## Caenorhabditis elegans Uncharacterized Golgi apparatus membrane protein-like protein C34D4.4 (C34D4.4)

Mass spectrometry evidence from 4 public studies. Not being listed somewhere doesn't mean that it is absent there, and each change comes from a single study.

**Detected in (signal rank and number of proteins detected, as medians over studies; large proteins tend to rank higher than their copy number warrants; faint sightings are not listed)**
whole body: no. 2600 of 5700 (2 studies, 1800 to 3500)
whole organism: no. 3000 of 5300 (1 study)

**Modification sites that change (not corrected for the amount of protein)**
K107 ubiquitination (diGly remnant on lysine) (Q18449): rpn-6 RNAi vs empty-vector RNAi [whole day-5 adult Caenorhabditis elegans worms]: 2.1× lower (n=3)